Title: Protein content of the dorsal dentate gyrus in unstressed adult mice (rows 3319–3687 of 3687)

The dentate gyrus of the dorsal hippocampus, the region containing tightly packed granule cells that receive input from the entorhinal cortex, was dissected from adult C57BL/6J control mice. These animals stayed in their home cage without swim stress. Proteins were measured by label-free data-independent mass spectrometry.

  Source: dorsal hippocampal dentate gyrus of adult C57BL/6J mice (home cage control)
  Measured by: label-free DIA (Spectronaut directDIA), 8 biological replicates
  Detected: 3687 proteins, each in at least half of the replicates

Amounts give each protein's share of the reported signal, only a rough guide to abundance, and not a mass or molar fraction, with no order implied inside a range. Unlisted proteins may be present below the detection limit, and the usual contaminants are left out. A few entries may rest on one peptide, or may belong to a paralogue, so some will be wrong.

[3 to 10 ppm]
  Aagab, Alpha- and gamma-adaptin-binding protein p34
  Abcb1a, ATP-dependent translocase ABCB1
  Abcf1, ATP-binding cassette sub-family F member 1
  Abcf3, ATP-binding cassette sub-family F member 3
  Acsl5, Long-chain-fatty-acid--CoA ligase 5
  Adgra1, Adhesion G protein-coupled receptor A1
  Aftph, Aftiphilin
  Agps, Alkyldihydroxyacetonephosphate synthase, peroxisomal
  Agrn, Agrin
  Agtpbp1, Cytosolic carboxypeptidase 1
  Ahi1, Jouberin
  Akap12, A-kinase anchor protein 12
  Ampd3, AMP deaminase 3
  Ankib1, Ankyrin repeat and IBR domain-containing protein 1
  Anpep, Aminopeptidase N
  Apc, Adenomatous polyposis coli protein
  Arf2, ADP-ribosylation factor 2
  Arhgap12, Rho GTPase-activating protein 12
  Arhgef17, Rho guanine nucleotide exchange factor 17
  Arhgef25, Rho guanine nucleotide exchange factor 25
  Arpc1b, Actin-related protein 2/3 complex subunit 1B
  As3mt, Arsenite methyltransferase
  Asphd1, Aspartate beta-hydroxylase domain-containing protein 1
  Aspscr1, Tether containing UBX domain for GLUT4
  Atg16l1, Autophagy-related protein 16-1
  Atl3, Atlastin-3
  Atox1, Copper transport protein ATOX1
  Atrx, Transcriptional regulator ATRX
  Atxn2, Ataxin-2
  Bcam, Basal cell adhesion molecule
  Bid, BH3-interacting domain death agonist
  Brinp2, BMP/retinoic acid-inducible neural-specific protein 2
  Bsdc1, BSD domain-containing protein 1
  Btf3l4, Transcription factor BTF3 homolog 4
  Bud31, Protein BUD31 homolog
  C2cd4c, C2 calcium-dependent domain-containing protein 4C
  Ca14, Carbonic anhydrase 14
  Cacna2d2, Voltage-dependent calcium channel subunit alpha-2/delta-2
  Camlg, Guided entry of tail-anchored proteins factor CAMLG
  Carmil1, F-actin-uncapping protein LRRC16A
  Cav1, Caveolin-1
  Ccdc136, Coiled-coil domain-containing protein 136
  Ccdc51, Mitochondrial potassium channel
  Ccdc88a, Girdin
  Ccdc91, Coiled-coil domain-containing protein 91
  Ccm2, Cerebral cavernous malformations protein 2 homolog
  Cdc73, Parafibromin
  Cdk18, Cyclin-dependent kinase 18
  Cdkl5, Cyclin-dependent kinase-like 5
  Cdkn2aip, CDKN2A-interacting protein
  Cds1, Phosphatidate cytidylyltransferase 1
  Celsr2, Cadherin EGF LAG seven-pass G-type receptor 2
  Cert1, Ceramide transfer protein
  Ces1c, Carboxylesterase 1C
  Cherp, Calcium homeostasis endoplasmic reticulum protein
  Chn1, N-chimaerin
  Cit, Citron Rho-interacting kinase
  Clcn4, H(+)/Cl(-) exchange transporter 4
  Cnot7, CCR4-NOT transcription complex subunit 7
  Cnpy3, Protein canopy homolog 3
  Cntn4, Contactin-4
  Cog5, Conserved oligomeric Golgi complex subunit 5
  Col6a1, Collagen alpha-1(VI) chain
  Commd5, COMM domain-containing protein 5
  Coq8a, Atypical kinase COQ8A, mitochondrial
  Cpeb4, Cytoplasmic polyadenylation element-binding protein 4
  Cpt1a, Carnitine O-palmitoyltransferase 1, liver isoform
  Cptp, Ceramide-1-phosphate transfer protein
  Crhbp, Corticotropin-releasing factor-binding protein
  Cryzl2, Quinone oxidoreductase-like protein 2
  Ctif, CBP80/20-dependent translation initiation factor
  Ctu2, Cytoplasmic tRNA 2-thiolation protein 2
  Dcc, Netrin receptor DCC
  Ddc, Aromatic-L-amino-acid decarboxylase
  Ddhd1, Phospholipase DDHD1
  Dhx29, ATP-dependent RNA helicase DHX29
  Diaph1, Protein diaphanous homolog 1
  Diaph2, Protein diaphanous homolog 2
  Dkk3, Dickkopf-related protein 3
  Dnajc3, DnaJ homolog subfamily C member 3
  Dock7, Dedicator of cytokinesis protein 7
  Dpy30, Protein dpy-30 homolog
  Ears2, Nondiscriminating glutamyl-tRNA synthetase EARS2, mitochondrial
  Edc3, Enhancer of mRNA-decapping protein 3
  Efnb3, Ephrin-B3
  Egfr, Epidermal growth factor receptor
  Ehbp1, EH domain-binding protein 1
  Eif2b1, Translation initiation factor eIF2B subunit alpha
  Eif3h, Eukaryotic translation initiation factor 3 subunit H
  Eif5b, Eukaryotic translation initiation factor 5B
  Elfn1, Protein ELFN1
  Elp6, Elongator complex protein 6
  Eml1, Echinoderm microtubule-associated protein-like 1
  Eml4, Echinoderm microtubule-associated protein-like 4
  Enpp4, Bis(5'-adenosyl)-triphosphatase enpp4
  Erlin1, Erlin-1
  Ermn, Ermin
  Exoc6, Exocyst complex component 6
  Faf1, FAS-associated factor 1
  Faim, Fas apoptotic inhibitory molecule 1
  Fam120b, Constitutive coactivator of peroxisome proliferator-activated receptor gamma
  Fam81a, Protein FAM81A
  Fbxl20, F-box/LRR-repeat protein 20
  Fga, Fibrinogen alpha chain
  Fgb, Fibrinogen beta chain
  Fibcd1, Fibrinogen C domain-containing protein 1
  Fibp, Acidic fibroblast growth factor intracellular-binding protein
  Flnb, Filamin-B
  Fntb, Protein farnesyltransferase subunit beta
  Frmd8, FERM domain-containing protein 8
  Fundc2, FUN14 domain-containing protein 2
  Gale, UDP-glucose 4-epimerase
  Galnt16, Polypeptide N-acetylgalactosaminyltransferase 16
  Gcc2, GRIP and coiled-coil domain-containing protein 2
  Gfpt1, Glutamine--fructose-6-phosphate aminotransferase [isomerizing] 1
  Gfra2, GDNF family receptor alpha-2
  Gjc3, Gap junction gamma-3 protein
  Gprin3, G protein-regulated inducer of neurite outgrowth 3
  Gramd1b, Protein Aster-B
  Grid1, Glutamate receptor ionotropic, delta-1
  Grsf1, G-rich sequence factor 1
  Habp4, Intracellular hyaluronan-binding protein 4
  Hapln2, Hyaluronan and proteoglycan link protein 2
  Hdac2, Histone deacetylase 2
  Hectd1, E3 ubiquitin-protein ligase HECTD1
  Hectd3, E3 ubiquitin-protein ligase HECTD3
  Hecw2, E3 ubiquitin-protein ligase HECW2
  Hmbs, Porphobilinogen deaminase
  Hmg20a, High mobility group protein 20A
  Hspg2, Basement membrane-specific heparan sulfate proteoglycan core protein
  Ift22, Intraflagellar transport protein 22 homolog
  Ighm, Immunoglobulin heavy constant mu
  Igsf9b, Protein turtle homolog B
  Il1rapl1, Interleukin-1 receptor accessory protein-like 1
  Inpp5f, Phosphatidylinositide phosphatase SAC2
  Ints3, Integrator complex subunit 3
  Iqcb1, IQ calmodulin-binding motif-containing protein 1
  Iqgap1, Ras GTPase-activating-like protein IQGAP1
  Irf2bpl, Probable E3 ubiquitin-protein ligase IRF2BPL
  Itgam, Integrin alpha-M
  Jup, Junction plakoglobin
  Kcnd3, A-type voltage-gated potassium channel KCND3
  Kcnj9, G protein-activated inward rectifier potassium channel 3
  Kif5a, Kinesin heavy chain isoform 5A
  Kifc2, Kinesin-like protein KIFC2
  Klc4, Kinesin light chain 4
  Lcp1, Plastin-2
  Lgi3, Leucine-rich repeat LGI family member 3
  Lims1, LIM and senescent cell antigen-like-containing domain protein 1
  Lpp, Lipoma-preferred partner homolog
  Luzp1, Leucine zipper protein 1
  Lzts1, Leucine zipper putative tumor suppressor 1
  Mavs, Mitochondrial antiviral-signaling protein
  Mcam, Cell surface glycoprotein MUC18
  Meak7, MTOR-associated protein MEAK7
  Mid1ip1, Mid1-interacting protein 1
  Miga1, Mitoguardin 1
  Mindy1, Ubiquitin carboxyl-terminal hydrolase MINDY-1
  Mlycd, Malonyl-CoA decarboxylase, mitochondrial
  Mobp, Myelin-associated oligodendrocyte basic protein
  Mprip, Myosin phosphatase Rho-interacting protein
  Mrpl38, Large ribosomal subunit protein mL38
  Mrps30, Large ribosomal subunit protein mL65
  Mrps35, Small ribosomal subunit protein mS35
  Mt3, Metallothionein-3
  Mtmr7, Phosphatidylinositol-3-phosphate phosphatase MTMR7
  Mturn, Maturin
  Mvk, Mevalonate kinase
  Mybbp1a, Myb-binding protein 1A
  Myh11, Myosin-11
  Myl9, Myosin regulatory light polypeptide 9
  Naa25, N-alpha-acetyltransferase 25, NatB auxiliary subunit
  Naaa, N-acylethanolamine-hydrolyzing acid amidase
  Nanp, N-acylneuraminate-9-phosphatase
  Nap1l5, Nucleosome assembly protein 1-like 5
  Napepld, N-acyl-phosphatidylethanolamine-hydrolyzing phospholipase D
  Nasp, Nuclear autoantigenic sperm protein
  Neurod2, Neurogenic differentiation factor 2
  Nhp2, H/ACA ribonucleoprotein complex subunit 2
  Nploc4, Nuclear protein localization protein 4 homolog
  Nrip3, Nuclear receptor-interacting protein 3
  Numa1, Nuclear mitotic apparatus protein 1
  Nup155, Nuclear pore complex protein Nup155
  Nup160, Nuclear pore complex protein Nup160
  Nup210, Nuclear pore membrane glycoprotein 210
  Olfm2, Noelin-2
  Osbpl10, Oxysterol-binding protein-related protein 10
  Osgep, tRNA N6-adenosine threonylcarbamoyltransferase
  Ostf1, Osteoclast-stimulating factor 1
  Otud7a, OTU domain-containing protein 7A
  Otud7b, OTU domain-containing protein 7B
  Pacs2, Phosphofurin acidic cluster sorting protein 2
  Pacsin3, Protein kinase C and casein kinase II substrate protein 3
  Pals1, Protein PALS1
  Pcnp, PEST proteolytic signal-containing nuclear protein
  Pcsk1, Neuroendocrine convertase 1
  Pds5b, Sister chromatid cohesion protein PDS5 homolog B
  Pex5, Peroxisomal targeting signal 1 receptor
  Pla2g6, 85/88 kDa calcium-independent phospholipase A2
  Plxna2, Plexin-A2
  Plxnc1, Plexin-C1
  Plxnd1, Plexin-D1
  Pnpla6, Patatin-like phospholipase domain-containing protein 6
  Pnpla8, Calcium-independent phospholipase A2-gamma
  Poglut1, Protein O-glucosyltransferase 1
  Ppip5k1, Inositol hexakisphosphate and diphosphoinositol-pentakisphosphate kinase 1
  Ppp1r14a, Protein phosphatase 1 regulatory subunit 14A
  Prkra, Interferon-inducible double-stranded RNA-dependent protein kinase activator A
  Prpf6, Pre-mRNA-processing factor 6
  Prrc1, Protein PRRC1
  Psmg1, Proteasome assembly chaperone 1
  Ptpn1, Tyrosine-protein phosphatase non-receptor type 1
  Ptpn5, Tyrosine-protein phosphatase non-receptor type 5
  Ptrhd1, Putative peptidyl-tRNA hydrolase PTRHD1
  Pum1, Pumilio homolog 1
  Ralb, Ras-related protein Ral-B
  Ralbp1, RalA-binding protein 1
  Ranbp6, Ran-binding protein 6
  Rars2, Probable arginine--tRNA ligase, mitochondrial
  Rem2, GTP-binding protein REM 2
  Rgs6, Regulator of G-protein signaling 6
  Rhoc, Rho-related GTP-binding protein RhoC
  Ripor1, Rho family-interacting cell polarization regulator 1
  Rmc1, Regulator of MON1-CCZ1 complex
  Rnf141, RING finger protein 141
  Rprd1a, Regulation of nuclear pre-mRNA domain-containing protein 1A
  Rtkn, Rhotekin
  Rusf1, RUS family member 1
  Rwdd2a, RWD domain-containing protein 2A
  S100a1, Protein S100-A1
  Sap18, Histone deacetylase complex subunit SAP18
  Scfd2, Sec1 family domain-containing protein 2
  Sdc3, Syndecan-3
  Sdhaf2, Succinate dehydrogenase assembly factor 2, mitochondrial
  Sec23b, Protein transport protein Sec23B
  Sec24a, Protein transport protein Sec24A
  Sel1l, Protein sel-1 homolog 1
  Sema4d, Semaphorin-4D
  Serinc5, Serine incorporator 5
  Serpinh1, Serpin H1
  Setd3, Actin-histidine N-methyltransferase
  Sh3bp1, SH3 domain-binding protein 1
  Sh3kbp1, SH3 domain-containing kinase-binding protein 1
  Shc3, SHC-transforming protein 3
  Skic8, Superkiller complex protein 8
  Slc12a6, Solute carrier family 12 member 6
  Slc23a2, Solute carrier family 23 member 2
  Slc4a3, Anion exchange protein 3
  Slit1, Slit homolog 1 protein
  Slitrk3, SLIT and NTRK-like protein 3
  Smap, Small acidic protein
  Smarcd1, SWI/SNF-related matrix-associated actin-dependent regulator of chromatin subfamily D member 1
  Smc1a, Structural maintenance of chromosomes protein 1A
  Smc3, Structural maintenance of chromosomes protein 3
  Smcr8, Guanine nucleotide exchange protein SMCR8
  Snrk, SNF-related serine/threonine-protein kinase
  Snx15, Sorting nexin-15
  Son, Protein SON
  Spon1, Spondin-1
  Spred1, Sprouty-related, EVH1 domain-containing protein 1
  Srp19, Signal recognition particle 19 kDa protein
  Stard5, StAR-related lipid transfer protein 5
  Stat3, Signal transducer and activator of transcription 3
  Stk25, Serine/threonine-protein kinase 25
  Syap1, Synapse-associated protein 1
  Syt17, Synaptotagmin-17
  Tamalin, General receptor for phosphoinositides 1-associated scaffold protein
  Tars2, Threonine--tRNA ligase, mitochondrial
  Tbc1d10a, TBC1 domain family member 10A
  Tbc1d15, TBC1 domain family member 15
  Tbce, Tubulin-specific chaperone E
  Tbk1, Serine/threonine-protein kinase TBK1
  Tbl1xr1, F-box-like/WD repeat-containing protein TBL1XR1
  Tbrg4, FAST kinase domain-containing protein 4
  Tenm3, Teneurin-3
  Tesc, Calcineurin B homologous protein 3
  Tgfbrap1, Transforming growth factor-beta receptor-associated protein 1
  Tinagl1, Tubulointerstitial nephritis antigen-like
  Tmem163, Transmembrane protein 163
  Tns3, Tensin-3
  Tph2, Tryptophan 5-hydroxylase 2
  Tpmt, Thiopurine S-methyltransferase
  Traf3, TNF receptor-associated factor 3
  Trip12, E3 ubiquitin-protein ligase TRIP12
  Tspyl4, Testis-specific Y-encoded-like protein 4
  Ttl, Tubulin--tyrosine ligase
  Tubgcp2, Gamma-tubulin complex component 2
  Tubgcp3, Gamma-tubulin complex component 3
  Tyro3, Tyrosine-protein kinase receptor TYRO3
  Ubac1, Ubiquitin-associated domain-containing protein 1
  Ubr1, E3 ubiquitin-protein ligase UBR1
  Ubr3, E3 ubiquitin-protein ligase UBR3
  Ufsp2, Ufm1-specific protease 2
  Umps, Uridine 5'-monophosphate synthase
  Unc5c, Netrin receptor UNC5C
  Usp24, Ubiquitin carboxyl-terminal hydrolase 24
  Usp30, Ubiquitin carboxyl-terminal hydrolase 30
  Usp39, Ubiquitin carboxyl-terminal hydrolase 39
  Usp46, Ubiquitin carboxyl-terminal hydrolase 46
  Vamp3, Vesicle-associated membrane protein 3
  Vasp, Vasodilator-stimulated phosphoprotein
  Vps35l, VPS35 endosomal protein-sorting factor-like
  Vps39, Vam6/Vps39-like protein
  Vps41, Vacuolar protein sorting-associated protein 41 homolog
  Vps4b, Vacuolar protein sorting-associated protein 4B
  Vti1a, Vesicle transport through interaction with t-SNAREs homolog 1A
  Wdr45b, WD repeat domain phosphoinositide-interacting protein 3
  Xpot, Exportin-T
  Yars2, Tyrosine--tRNA ligase, mitochondrial
  Yme1l1, ATP-dependent zinc metalloprotease YME1L1
  Zmpste24, CAAX prenyl protease 1 homolog
  Zng1, Zinc-regulated GTPase metalloprotein activator 1
  Zswim8, Zinc finger SWIM domain-containing protein 8
  Zyg11b, Protein zyg-11 homolog B
  Zzef1, Zinc finger ZZ-type and EF-hand domain-containing protein 1

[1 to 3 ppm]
  Adgrl2, Adhesion G protein-coupled receptor L2
  Armh3, Armadillo-like helical domain-containing protein 3
  C2cd5, C2 domain-containing protein 5
  Cacnb2, Voltage-dependent L-type calcium channel subunit beta-2
  Chga, Chromogranin-A
  Clec16a, Protein CLEC16A
  Clstn3, Calsyntenin-3
  Cnnm4, Metal transporter CNNM4
  Commd1, COMM domain-containing protein 1
  Custos, Protein CUSTOS
  Des, Desmin
  Ehd2, EH domain-containing protein 2
  Enpp2, Autotaxin
  Gabra3, Gamma-aminobutyric acid receptor subunit alpha-3
  Grk3, G protein-coupled receptor kinase 3
  Gstt3, Glutathione S-transferase theta-3
  Gucy1a1, Guanylate cyclase soluble subunit alpha-1
  Kcmf1, E3 ubiquitin-protein ligase KCMF1
  Kcnq3, Potassium voltage-gated channel subfamily KQT member 3
  Kif3c, Kinesin-like protein KIF3C
  Krt8, Keratin, type II cytoskeletal 8
  Lama1, Laminin subunit alpha-1
  Lrrc8d, Volume-regulated anion channel subunit LRRC8D
  Lrsam1, E3 ubiquitin-protein ligase LRSAM1
  Maea, E3 ubiquitin-protein transferase MAEA
  Maged1, Melanoma-associated antigen D1
  Map4k2, Mitogen-activated protein kinase kinase kinase kinase 2
  Myo1c, Unconventional myosin-Ic
  Nt5c3a, Cytosolic 5'-nucleotidase 3A
  Nyap2, Neuronal tyrosine-phosphorylated phosphoinositide-3-kinase adapter 2
  Ogfod1, Prolyl 3-hydroxylase OGFOD1
  Phka1, Phosphorylase b kinase regulatory subunit alpha, skeletal muscle isoform
  Plrg1, Pleiotropic regulator 1
  Pls1, Plastin-1
  Pnck, Calcium/calmodulin-dependent protein kinase type 1B
  Pon2, Serum paraoxonase/arylesterase 2
  Ppp4c, Serine/threonine-protein phosphatase 4 catalytic subunit
  Prrc2c, Protein PRRC2C
  Scoc, Short coiled-coil protein
  Sema4a, Semaphorin-4A
  Strbp, Spermatid perinuclear RNA-binding protein
  Stx4, Syntaxin-4
  Tgfb1i1, Transforming growth factor beta-1-induced transcript 1 protein
  Tpbg, Trophoblast glycoprotein
  U2surp, U2 snRNP-associated SURP motif-containing protein
  Ugt8, 2-hydroxyacylsphingosine 1-beta-galactosyltransferase
  Unk, RING finger protein unkempt homolog
  Washc2, WASH complex subunit 2
  Wnk1, Serine/threonine-protein kinase WNK1
  Yes1, Tyrosine-protein kinase Yes

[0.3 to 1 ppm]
  Cradd, Death domain-containing protein CRADD
  Itgb2, Integrin beta-2
  Kndc1, Kinase non-catalytic C-lobe domain-containing protein 1
  Lemd3, Inner nuclear membrane protein Man1